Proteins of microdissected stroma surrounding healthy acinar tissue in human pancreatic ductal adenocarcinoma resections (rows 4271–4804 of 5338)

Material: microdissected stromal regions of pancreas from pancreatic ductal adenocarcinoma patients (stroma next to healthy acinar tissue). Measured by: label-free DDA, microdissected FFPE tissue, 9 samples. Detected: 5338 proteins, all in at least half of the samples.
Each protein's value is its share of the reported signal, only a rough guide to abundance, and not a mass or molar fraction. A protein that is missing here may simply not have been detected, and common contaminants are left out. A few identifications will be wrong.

rank,gene,protein_id,amount (ppm),detected_in
4271,FBXO3,Q9UK99,3.1,8/9
4272,RELCH,Q9P260,3.1,9/9
4273,SLC30A9,Q6PML9,3.1,9/9
4274,TPRKB,Q9Y3C4,3.1,6/9
4275,PERP,Q96FX8,3.1,7/9
4276,UBXN7,O94888,3.1,7/9
4277,PEX14,O75381,3.1,7/9
4278,ATP6V1F,Q16864,3.1,9/9
4279,RASAL3,Q86YV0,3.1,9/9
4280,SDF2L1,Q9HCN8,3.1,9/9
4281,ZRANB2,O95218,3.1,8/9
4282,BCAR1,P56945,3.1,8/9
4283,ECHDC3,Q96DC8,3.1,6/9
4284,POLR2C,P19387,3.1,6/9
4285,TMEM201,Q5SNT2,3.1,8/9
4286,IKBKG,Q9Y6K9,3.1,8/9
4287,UTP3,Q9NQZ2,3,9/9
4288,LAS1L,Q9Y4W2,3,7/9
4289,COG8,Q96MW5,3,7/9
4290,EXOSC5,Q9NQT4,3,9/9
4291,NUBP1,P53384,3,7/9
4292,CCDC43,Q96MW1,3,9/9
4293,MTMR1,Q13613,3,6/9
4294,LIMK1,P53667,3,8/9
4295,HPR,P00739,3,7/9
4296,CARD19,Q96LW7,3,8/9
4297,DCK,P27707,3,9/9
4298,GPR108,Q9NPR9,3,8/9
4299,MTHFS,P49914,3,8/9
4300,IGKV3D-15,A0A087WSY6,3,6/9
4301,ZC3HC1,Q86WB0,3,7/9
4302,TPBG,Q13641,3,7/9
4303,LPXN,O60711,3,7/9
4304,PPP1R14B,Q96C90,3,9/9
4305,CBSL,P0DN79,3,6/9
4306,CADPS,Q9ULU8,3,8/9
4307,TBC1D8B,Q0IIM8,3,8/9
4308,LTBP3,Q9NS15,2.9,8/9
4309,SPARCL1,Q14515,2.9,7/9
4310,ARHGAP6,O43182,2.9,8/9
4311,TCEA3,O75764,2.9,6/9
4312,CADPS2,Q86UW7,2.9,7/9
4313,NMNAT1,Q9HAN9,2.9,8/9
4314,PUM3,Q15397,2.9,6/9
4315,TNFAIP8,O95379,2.9,9/9
4316,LSM4,Q9Y4Z0,2.9,7/9
4317,ERLIN1,O75477,2.9,8/9
4318,PIR,O00625,2.9,8/9
4319,MAP4K5,Q9Y4K4,2.9,6/9
4320,PTPRK,Q15262,2.9,9/9
4321,VPS50,Q96JG6,2.9,8/9
4322,ANKRD44,Q8N8A2,2.9,8/9
4323,CDC42BPA,Q5VT25,2.9,9/9
4324,STK4,Q13043,2.9,7/9
4325,COL17A1,Q9UMD9,2.9,6/9
4326,TOR1AIP2,Q8NFQ8,2.9,8/9
4327,ABCB8,Q9NUT2,2.9,7/9
4328,GATAD2A,Q86YP4,2.9,7/9
4329,STK11IP,Q8N1F8,2.9,9/9
4330,TK2,O00142,2.9,9/9
4331,SERPINA10,Q9UK55,2.9,7/9
4332,SMAD3,P84022,2.9,7/9
4333,CARS2,Q9HA77,2.9,7/9
4334,MRPL41,Q8IXM3,2.9,8/9
4335,PALMD,Q9NP74,2.9,8/9
4336,MFSD1,Q9H3U5,2.9,7/9
4337,RAE1,P78406,2.9,8/9
4338,SIGIRR,Q6IA17,2.9,8/9
4339,EXOSC9,Q06265,2.9,8/9
4340,VCAM1,P19320,2.8,6/9
4341,SDR39U1,Q9NRG7,2.8,6/9
4342,GET4,Q7L5D6,2.8,8/9
4343,ACYP1,P07311,2.8,7/9
4344,POTEI,P0CG38,2.8,7/9
4345,UCK2,Q9BZX2,2.8,8/9
4346,RFT1,Q96AA3,2.8,7/9
4347,HMGCS1,Q01581,2.8,8/9
4348,POP1,Q99575,2.8,7/9
4349,TTC1,Q99614,2.8,9/9
4350,OPA3,Q9H6K4,2.8,7/9
4351,CHRDL1,Q9BU40,2.8,5/9
4352,SCO2,O43819,2.8,8/9
4353,CGGBP1,Q9UFW8,2.8,8/9
4354,SPG7,Q9UQ90,2.8,7/9
4355,OMA1,Q96E52,2.8,7/9
4356,SLC25A15,Q9Y619,2.8,7/9
4357,CTNNBL1,Q8WYA6,2.8,7/9
4358,IGFBP5,P24593,2.8,6/9
4359,NFXL1,Q6ZNB6,2.8,7/9
4360,ACYP2,P14621,2.8,8/9
4361,HSPA4L,O95757,2.8,9/9
4362,BCL2L13,Q9BXK5,2.8,8/9
4363,SORL1,Q92673,2.8,7/9
4364,COQ9,O75208,2.8,7/9
4365,STAG1,Q8WVM7,2.8,7/9
4366,AKAP1,Q92667,2.8,8/9
4367,TOP3B,O95985,2.8,7/9
4368,ARMCX1,Q9P291,2.8,7/9
4369,ATRX,P46100,2.8,9/9
4370,DHRS9,Q9BPW9,2.8,7/9
4371,RABGEF1,Q9UJ41,2.8,8/9
4372,RAP1GAP2,Q684P5,2.8,8/9
4373,HMGCS2,P54868,2.8,8/9
4374,PRKAB1,Q9Y478,2.8,9/9
4375,SMC5,Q8IY18,2.8,6/9
4376,VASN,Q6EMK4,2.8,7/9
4377,ZNF638,Q14966,2.8,5/9
4378,UGT2B15,P54855,2.8,8/9
4379,XRCC1,P18887,2.8,7/9
4380,PTPRA,P18433,2.8,6/9
4381,DHX16,O60231,2.8,9/9
4382,CBX8,Q9HC52,2.7,7/9
4383,MAN2B2,Q9Y2E5,2.7,8/9
4384,PLCD3,Q8N3E9,2.7,7/9
4385,FHIP2A,Q5W0V3,2.7,7/9
4386,NCBP2,P52298,2.7,9/9
4387,SLC35A4,L0R6Q1,2.7,6/9
4388,TBC1D5,Q92609,2.7,9/9
4389,NGLY1,Q96IV0,2.7,7/9
4390,MIX23,Q4VC31,2.7,7/9
4391,RAB11FIP4,Q86YS3,2.7,6/9
4392,DENND4C,Q5VZ89,2.7,7/9
4393,MRPL20,Q9BYC9,2.7,6/9
4394,TAF7,Q15545,2.7,7/9
4395,TIMM8A,O60220,2.7,7/9
4396,EXOC6,Q8TAG9,2.7,7/9
4397,STX18,Q9P2W9,2.7,8/9
4398,CORO2B,Q9UQ03,2.7,8/9
4399,KCTD21,Q4G0X4,2.7,7/9
4400,NDUFAF2,Q8N183,2.7,6/9
4401,TTC39B,Q5VTQ0,2.7,9/9
4402,RBBP9,O75884,2.7,6/9
4403,RABGAP1L,Q5R372,2.7,8/9
4404,WDR3,Q9UNX4,2.7,7/9
4405,AMACR,Q9UHK6,2.7,5/9
4406,BRAF,P15056,2.7,7/9
4407,RFC2,P35250,2.7,7/9
4408,CEP170,Q5SW79,2.7,8/9
4409,NUBP2,Q9Y5Y2,2.7,9/9
4410,ZNF622,Q969S3,2.7,8/9
4411,IRAK4,Q9NWZ3,2.7,8/9
4412,PPID,Q08752,2.7,7/9
4413,RBBP5,Q15291,2.7,6/9
4414,COQ8B,Q96D53,2.6,7/9
4415,CSNK1E,P49674,2.6,8/9
4416,EXOSC10,Q01780,2.6,8/9
4417,FAM114A2,Q9NRY5,2.6,8/9
4418,NELFA,Q9H3P2,2.6,8/9
4419,HSD3B1,P14060,2.6,5/9
4420,SMYD5,Q6GMV2,2.6,8/9
4421,SUOX,P51687,2.6,6/9
4422,SLC17A5,Q9NRA2,2.6,5/9
4423,SGCB,Q16585,2.6,7/9
4424,HTRA1,Q92743,2.6,7/9
4425,COL7A1,Q02388,2.6,7/9
4426,BCL2L15,Q5TBC7,2.6,6/9
4427,SMARCA4,P51532,2.6,7/9
4428,IDUA,P35475,2.6,7/9
4429,TMOD1,P28289,2.6,7/9
4430,NHP2,Q9NX24,2.6,8/9
4431,SLC25A46,Q96AG3,2.6,5/9
4432,ANKRD17,O75179,2.6,7/9
4433,ITGAL,P20701,2.6,5/9
4434,NUP43,Q8NFH3,2.6,7/9
4435,XRCC4,Q13426,2.6,8/9
4436,CD276,Q5ZPR3,2.6,7/9
4437,RBPMS,Q93062,2.6,6/9
4438,PTRH2,Q9Y3E5,2.6,8/9
4439,MT-ND5,P03915,2.6,9/9
4440,DLG3,Q92796,2.6,6/9
4441,RNF14,Q9UBS8,2.6,8/9
4442,GNE,Q9Y223,2.5,8/9
4443,MUC16,Q8WXI7,2.5,7/9
4444,TM7SF2,O76062,2.5,6/9
4445,DCAF11,Q8TEB1,2.5,6/9
4446,IFT25,Q9Y547,2.5,9/9
4447,ABCD4,O14678,2.5,8/9
4448,ADD2,P35612,2.5,8/9
4449,WDR5,P61964,2.5,7/9
4450,FXN,Q16595,2.5,7/9
4451,SPATA20,Q8TB22,2.5,7/9
4452,NUP50,Q9UKX7,2.5,7/9
4453,BICDL2,A1A5D9,2.5,8/9
4454,NACC1,Q96RE7,2.5,5/9
4455,SRP19,P09132,2.5,9/9
4456,LFNG,Q8NES3,2.5,6/9
4457,CLIC6,Q96NY7,2.5,8/9
4458,STMN2,Q93045,2.5,6/9
4459,TOR1B,O14657,2.5,8/9
4460,SAA1,P0DJI8,2.5,8/9
4461,ECE1,P42892,2.5,6/9
4462,GSTM5,P46439,2.5,7/9
4463,SBF2,Q86WG5,2.5,7/9
4464,MPP1,Q00013,2.5,6/9
4465,BMI1,P35226,2.5,7/9
4466,OSBPL2,Q9H1P3,2.5,8/9
4467,BHLHA15,Q7RTS1,2.5,7/9
4468,IRGQ,Q8WZA9,2.5,8/9
4469,RASA1,P20936,2.5,8/9
4470,TRIR,Q9BQ61,2.5,6/9
4471,NLRP2,Q9NX02,2.4,5/9
4472,TXNL4A,P83876,2.4,9/9
4473,NR2F2,P24468,2.4,6/9
4474,ANKRD28,O15084,2.4,8/9
4475,RRP1,P56182,2.4,5/9
4476,IGFBP4,P22692,2.4,8/9
4477,EGFR,P00533,2.4,7/9
4478,FBXO4,Q9UKT5,2.4,8/9
4479,NCAM1,P13591,2.4,8/9
4480,TIMM29,Q9BSF4,2.4,8/9
4481,MT-ND1,P03886,2.4,8/9
4482,CLDN3,O15551,2.4,8/9
4483,ANKMY2,Q8IV38,2.4,8/9
4484,OAF,Q86UD1,2.4,9/9
4485,NOL3,O60936,2.4,8/9
4486,HDAC2,Q92769,2.4,8/9
4487,SLC6A14,Q9UN76,2.4,6/9
4488,CDC16,Q13042,2.4,9/9
4489,NOL6,Q9H6R4,2.4,6/9
4490,CYTH2,Q99418,2.4,9/9
4491,CLCN7,P51798,2.4,7/9
4492,LSM12,Q3MHD2,2.4,8/9
4493,MORC2,Q9Y6X9,2.4,6/9
4494,AIFM2,Q9BRQ8,2.4,7/9
4495,CPM,P14384,2.4,8/9
4496,MOCS2,O96007,2.4,6/9
4497,IPO8,O15397,2.4,8/9
4498,FDX1,P10109,2.4,7/9
4499,SYTL5,Q8TDW5,2.4,6/9
4500,RPL37A,P61513,2.4,7/9
4501,RNASEL,Q05823,2.4,8/9
4502,WDR36,Q8NI36,2.4,8/9
4503,OCC1,Q8TAD7,2.4,7/9
4504,GTF3C5,Q9Y5Q8,2.4,8/9
4505,INTS13,Q9NVM9,2.4,6/9
4506,TMEM102,Q8N9M5,2.4,7/9
4507,MPG,P29372,2.3,9/9
4508,VMP1,Q96GC9,2.3,8/9
4509,CNBP,P62633,2.3,9/9
4510,REPS2,Q8NFH8,2.3,8/9
4511,LRCH4,O75427,2.3,8/9
4512,MRPL21,Q7Z2W9,2.3,7/9
4513,UBR1,Q8IWV7,2.3,8/9
4514,ADRM1,Q16186,2.3,8/9
4515,GTF3C3,Q9Y5Q9,2.3,6/9
4516,DNAJA3,Q96EY1,2.3,9/9
4517,FXR2,P51116,2.3,7/9
4518,CAPN6,Q9Y6Q1,2.3,5/9
4519,CREB1,P16220,2.3,6/9
4520,NDUFAF4,Q9P032,2.3,6/9
4521,SDAD1,Q9NVU7,2.3,8/9
4522,METTL26,Q96S19,2.3,8/9
4523,ZNRD2,O60232,2.3,9/9
4524,MOB4,Q9Y3A3,2.3,6/9
4525,NDUFB1,O75438,2.3,7/9
4526,TAPBPL,Q9BX59,2.3,7/9
4527,GPA33,Q99795,2.3,7/9
4528,COX15,Q7KZN9,2.3,9/9
4529,ENTPD5,O75356,2.3,8/9
4530,RILPL1,Q5EBL4,2.3,8/9
4531,CC2D1B,Q5T0F9,2.3,9/9
4532,TMEM131,Q92545,2.3,7/9
4533,PDE5A,O76074,2.3,6/9
4534,AGO3,Q9H9G7,2.3,8/9
4535,INTS6,Q9UL03,2.3,7/9
4536,MAVS,Q7Z434,2.3,7/9
4537,PLEKHA1,Q9HB21,2.3,6/9
4538,CELF2,O95319,2.3,6/9
4539,RFC1,P35251,2.3,7/9
4540,ASH2L,Q9UBL3,2.2,8/9
4541,SLC37A4,O43826,2.2,8/9
4542,MRPL14,Q6P1L8,2.2,7/9
4543,RIOX1,Q9H6W3,2.2,8/9
4544,ERGIC2,Q96RQ1,2.2,7/9
4545,BCR,P11274,2.2,9/9
4546,SDC4,P31431,2.2,7/9
4547,CD2BP2,O95400,2.2,7/9
4548,HELZ2,Q9BYK8,2.2,8/9
4549,MICALL2,Q8IY33,2.2,6/9
4550,TCF25,Q9BQ70,2.2,7/9
4551,APOOL,Q6UXV4,2.2,8/9
4552,UCKL1,Q9NWZ5,2.2,7/9
4553,MPZL1,O95297,2.2,7/9
4554,NEDD4L,Q96PU5,2.2,8/9
4555,DPAGT1,Q9H3H5,2.2,7/9
4556,ANKS1A,Q92625,2.2,8/9
4557,PIK3R4,Q99570,2.2,7/9
4558,AFAP1,Q8N556,2.2,6/9
4559,MRPS18B,Q9Y676,2.2,6/9
4560,UBE2E3,Q969T4,2.2,7/9
4561,TRIM16,O95361,2.2,9/9
4562,UNC119B,A6NIH7,2.2,8/9
4563,SMAD4,Q13485,2.2,9/9
4564,USP54,Q70EL1,2.2,7/9
4565,SEPTIN1,Q8WYJ6,2.2,6/9
4566,LIPE,Q05469,2.2,5/9
4567,SLC30A6,Q6NXT4,2.2,6/9
4568,STK38L,Q9Y2H1,2.2,7/9
4569,PCSK1N,Q9UHG2,2.2,6/9
4570,TANC1,Q9C0D5,2.2,7/9
4571,C8orf82,Q6P1X6,2.2,7/9
4572,PHYKPL,Q8IUZ5,2.2,8/9
4573,PGP,A6NDG6,2.2,8/9
4574,BACC1,Q8IXM2,2.2,9/9
4575,UBE2R2,Q712K3,2.2,8/9
4576,DAP3,P51398,2.2,7/9
4577,GOLGA7,Q7Z5G4,2.2,6/9
4578,TUBB2B,Q9BVA1,2.2,5/9
4579,SSC5D,A1L4H1,2.2,6/9
4580,SLC12A7,Q9Y666,2.2,8/9
4581,FUT1,P19526,2.2,6/9
4582,WTAP,Q15007,2.2,6/9
4583,COMMD8,Q9NX08,2.1,7/9
4584,FSTL1,Q12841,2.1,9/9
4585,RPRD2,Q5VT52,2.1,7/9
4586,HAX1,O00165,2.1,9/9
4587,LMAN2L,Q9H0V9,2.1,7/9
4588,IQSEC2,Q5JU85,2.1,6/9
4589,GATAD2B,Q8WXI9,2.1,6/9
4590,F8A1,P23610,2.1,7/9
4591,ESRP2,Q9H6T0,2.1,6/9
4592,MYH7,P12883,2.1,9/9
4593,SLC66A3,Q8N755,2.1,6/9
4594,ELP1,O95163,2.1,7/9
4595,GGCX,P38435,2.1,7/9
4596,SERPINE1,P05121,2.1,8/9
4597,ARHGAP30,Q7Z6I6,2.1,7/9
4598,ZNF22,P17026,2.1,6/9
4599,PPIE,Q9UNP9,2.1,5/9
4600,TGOLN2,O43493,2.1,7/9
4601,FNDC1,Q4ZHG4,2.1,8/9
4602,TMEM120A,Q9BXJ8,2.1,8/9
4603,HSPA14,Q0VDF9,2.1,8/9
4604,MICU2,Q8IYU8,2.1,8/9
4605,DAP,P51397,2.1,7/9
4606,SDR9C7,Q8NEX9,2.1,6/9
4607,CHAMP1,Q96JM3,2.1,8/9
4608,MSTO1,Q9BUK6,2.1,8/9
4609,ERN2,Q76MJ5,2.1,8/9
4610,DOCK8,Q8NF50,2.1,6/9
4611,BPI,P17213,2.1,7/9
4612,FBXL18,Q96ME1,2.1,8/9
4613,PADI2,Q9Y2J8,2.1,6/9
4614,KIF1B,O60333,2.1,7/9
4615,FA2H,Q7L5A8,2.1,5/9
4616,GSK3B,P49841,2.1,8/9
4617,MYH8,P13535,2.1,7/9
4618,TMLHE,Q9NVH6,2.1,9/9
4619,GNL3L,Q9NVN8,2.1,7/9
4620,RMND1,Q9NWS8,2.1,6/9
4621,SRPK2,P78362,2.1,6/9
4622,IL36G,Q9NZH8,2,6/9
4623,TMEM87A,Q8NBN3,2,6/9
4624,C1QTNF3,Q9BXJ4,2,6/9
4625,MRPL27,Q9P0M9,2,6/9
4626,UEVLD,Q8IX04,2,8/9
4627,NCDN,Q9UBB6,2,9/9
4628,RNF40,O75150,2,6/9
4629,NUDT2,P50583,2,8/9
4630,CTTNBP2NL,Q9P2B4,2,6/9
4631,LSG1,Q9H089,2,9/9
4632,UBXN4,Q92575,2,7/9
4633,LRCH3,Q96II8,2,6/9
4634,NMES1,Q9C002,2,7/9
4635,CASP7,P55210,2,8/9
4636,DAGLB,Q8NCG7,2,6/9
4637,XRN1,Q8IZH2,2,7/9
4638,SORT1,Q99523,2,7/9
4639,CMTM4,Q8IZR5,2,7/9
4640,ZC3H4,Q9UPT8,2,8/9
4641,RAB9A,P51151,2,7/9
4642,CRYBG1,Q9Y4K1,2,7/9
4643,SNCG,O76070,2,6/9
4644,IRAK3,Q9Y616,2,5/9
4645,SRXN1,Q9BYN0,2,7/9
4646,GNPAT,O15228,2,6/9
4647,ATP2C1,P98194,2,6/9
4648,FMNL3,Q8IVF7,2,6/9
4649,ARHGEF6,Q15052,2,8/9
4650,PNKD,Q8N490,2,8/9
4651,CDS1,Q92903,2,7/9
4652,TFF1,P04155,2,6/9
4653,ZZEF1,O43149,2,7/9
4654,CTDNEP1,O95476,2,5/9
4655,PRG4,Q92954,2,8/9
4656,OTULINL,Q9NUU6,2,9/9
4657,SLC4A2,P04920,2,9/9
4658,HLA-H,P01893,2,7/9
4659,MFAP1,P55081,1.9,6/9
4660,CDK9,P50750,1.9,6/9
4661,SEC14L2,O76054,1.9,5/9
4662,DERL3,Q96Q80,1.9,7/9
4663,SPINT2,O43291,1.9,6/9
4664,PTDSS2,Q9BVG9,1.9,7/9
4665,GPKOW,Q92917,1.9,5/9
4666,CAMK2G,Q13555,1.9,8/9
4667,NOC2L,Q9Y3T9,1.9,9/9
4668,EMC10,Q5UCC4,1.9,8/9
4669,RMC1,Q96DM3,1.9,7/9
4670,BRD2,P25440,1.9,7/9
4671,MKRN2,Q9H000,1.9,7/9
4672,CD82,P27701,1.9,8/9
4673,POGZ,Q7Z3K3,1.9,7/9
4674,RAP1GAP,P47736,1.9,6/9
4675,MT-ND2,P03891,1.9,6/9
4676,COX20,Q5RI15,1.9,6/9
4677,CCDC25,Q86WR0,1.9,5/9
4678,CRMP1,Q14194,1.9,9/9
4679,SPECC1,Q5M775,1.9,7/9
4680,IFI44L,Q53G44,1.9,8/9
4681,ARMC8,Q8IUR7,1.9,7/9
4682,SREK1,Q8WXA9,1.9,8/9
4683,NCALD,P61601,1.9,6/9
4684,XPC,Q01831,1.9,6/9
4685,SUDS3,Q9H7L9,1.9,8/9
4686,PPIF,P30405,1.9,8/9
4687,TOMM7,Q9P0U1,1.9,5/9
4688,THEMIS2,Q5TEJ8,1.9,5/9
4689,DDX50,Q9BQ39,1.9,7/9
4690,NARS2,Q96I59,1.9,9/9
4691,BCL7C,Q8WUZ0,1.9,8/9
4692,FRZB,Q92765,1.9,6/9
4693,SLC4A1AP,Q9BWU0,1.9,7/9
4694,ANXA8L1,Q5VT79,1.9,6/9
4695,PLA2G2A,P14555,1.9,7/9
4696,TXN2,Q99757,1.9,6/9
4697,GEMIN4,P57678,1.9,7/9
4698,PEX5,P50542,1.9,7/9
4699,BNIP1,Q12981,1.9,6/9
4700,TRRAP,Q9Y4A5,1.9,8/9
4701,TELO2,Q9Y4R8,1.9,5/9
4702,S100A3,P33764,1.9,6/9
4703,LPCAT1,Q8NF37,1.9,8/9
4704,ZC3H18,Q86VM9,1.9,6/9
4705,MKNK1,Q9BUB5,1.8,9/9
4706,PSMG1,O95456,1.8,6/9
4707,CERS6,Q6ZMG9,1.8,6/9
4708,ATP2A1,O14983,1.8,6/9
4709,DNAJB6,O75190,1.8,7/9
4710,MRPL24,Q96A35,1.8,8/9
4711,MVB12A,Q96EY5,1.8,6/9
4712,MDP1,Q86V88,1.8,7/9
4713,TMEM245,Q9H330,1.8,7/9
4714,ENPP4,Q9Y6X5,1.8,7/9
4715,MAP3K5,Q99683,1.8,6/9
4716,RANBP9,Q96S59,1.8,6/9
4717,CHRD,Q9H2X0,1.8,6/9
4718,TJAP1,Q5JTD0,1.8,8/9
4719,FGL1,Q08830,1.8,7/9
4720,PBRM1,Q86U86,1.8,6/9
4721,BTF3,P20290,1.8,6/9
4722,HMGA2,P52926,1.8,5/9
4723,VPS13A,Q96RL7,1.8,7/9
4724,GCLM,P48507,1.8,8/9
4725,DDX56,Q9NY93,1.8,8/9
4726,TAF6,P49848,1.8,5/9
4727,MRPL2,Q5T653,1.8,7/9
4728,CNOT11,Q9UKZ1,1.8,7/9
4729,IRF6,O14896,1.8,7/9
4730,TUFT1,Q9NNX1,1.8,5/9
4731,NOP14,P78316,1.8,7/9
4732,RPAP1,Q9BWH6,1.8,6/9
4733,STARD9,Q9P2P6,1.8,6/9
4734,ATP5MK,Q96IX5,1.8,6/9
4735,URM1,Q9BTM9,1.8,6/9
4736,PHIP,Q8WWQ0,1.8,7/9
4737,NCKIPSD,Q9NZQ3,1.8,7/9
4738,METTL17,Q9H7H0,1.8,6/9
4739,PGGT1B,P53609,1.8,7/9
4740,MTFR1L,Q9H019,1.8,8/9
4741,HTRA2,O43464,1.8,5/9
4742,HSF1,Q00613,1.8,5/9
4743,CHD2,O14647,1.8,5/9
4744,TMOD2,Q9NZR1,1.8,5/9
4745,KDELR1,P24390,1.8,8/9
4746,SNIP1,Q8TAD8,1.8,8/9
4747,FLYWCH2,Q96CP2,1.8,6/9
4748,CYFIP2,Q96F07,1.8,6/9
4749,THOC1,Q96FV9,1.8,7/9
4750,RALBP1,Q15311,1.8,6/9
4751,AKTIP,Q9H8T0,1.8,5/9
4752,PDK2,Q15119,1.8,9/9
4753,RNASEH2C,Q8TDP1,1.8,6/9
4754,C1GALT1,Q9NS00,1.8,8/9
4755,ITM2B,Q9Y287,1.8,9/9
4756,ANKLE2,Q86XL3,1.8,6/9
4757,LLGL1,Q15334,1.8,7/9
4758,PCBD2,Q9H0N5,1.8,5/9
4759,PPP1R1B,Q9UD71,1.8,9/9
4760,CXorf38,Q8TB03,1.7,8/9
4761,DGUOK,Q16854,1.7,7/9
4762,MRPS25,P82663,1.7,9/9
4763,POLB,P06746,1.7,6/9
4764,CNTN1,Q12860,1.7,8/9
4765,ACP5,P13686,1.7,7/9
4766,ARHGEF18,Q6ZSZ5,1.7,8/9
4767,SCP2D1-AS1,Q9BR46,1.7,6/9
4768,RAB19,A4D1S5,1.7,6/9
4769,REG3G,Q6UW15,1.7,6/9
4770,RBM28,Q9NW13,1.7,6/9
4771,GID8,Q9NWU2,1.7,7/9
4772,IGHV4-30-2,A0A087WSY4,1.7,5/9
4773,MPHOSPH10,O00566,1.7,5/9
4774,SLC2A3,P11169,1.7,7/9
4775,CRACR2B,Q8N4Y2,1.7,6/9
4776,ASCC2,Q9H1I8,1.7,8/9
4777,WDR82,Q6UXN9,1.7,6/9
4778,ADNP,Q9H2P0,1.7,8/9
4779,SEPTIN6,Q14141,1.7,6/9
4780,PDE6D,O43924,1.7,7/9
4781,TSPAN15,O95858,1.7,6/9
4782,DNAJB4,Q9UDY4,1.7,8/9
4783,ADGRG1,Q9Y653,1.7,7/9
4784,ELAC2,Q9BQ52,1.7,7/9
4785,NMT2,O60551,1.7,7/9
4786,IGLV3-10,A0A075B6K4,1.7,7/9
4787,SLC1A2,P43004,1.7,7/9
4788,ANKRD30B,Q9BXX2,1.7,6/9
4789,DDR1,Q08345,1.7,6/9
4790,CASP8,Q14790,1.7,8/9
4791,INHBE,P58166,1.7,7/9
4792,CRYZL1,O95825,1.7,8/9
4793,POTEJ,P0CG39,1.7,6/9
4794,KANK4,Q5T7N3,1.7,7/9
4795,TPK1,Q9H3S4,1.7,5/9
4796,MAP2K6,P52564,1.7,7/9
4797,CHD1L,Q86WJ1,1.7,8/9
4798,BYSL,Q13895,1.7,8/9
4799,RFC5,P40937,1.6,7/9
4800,CCDC51,Q96ER9,1.6,5/9
4801,SPTA1,P02549,1.6,6/9
4802,TRIP4,Q15650,1.6,8/9
4803,EXOSC2,Q13868,1.6,6/9
4804,AGPAT1,Q99943,1.6,7/9